## DRAM1, DNA damage-regulated autophagy modulator protein 1, Homo sapiens [Q8N682]

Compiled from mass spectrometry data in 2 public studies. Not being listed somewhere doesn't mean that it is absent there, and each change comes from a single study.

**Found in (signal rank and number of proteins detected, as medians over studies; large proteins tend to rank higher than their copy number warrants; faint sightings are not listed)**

  iPSC-derived macrophages [rank 4800 of 9100 (1 study)]

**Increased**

  DMAG-17 (3 days) vs untreated — proliferative early-passage human IMR90 lung fibroblasts — 1.8-fold (n=3)
  serum starvation (0.01% FBS, 1 day) vs complete medium — proliferative early-passage human IMR90 lung fibroblasts — 1.5-fold (n=3)
  replicative senescence vs proliferative — human IMR90 lung fibroblasts — 1.6-fold (n=4)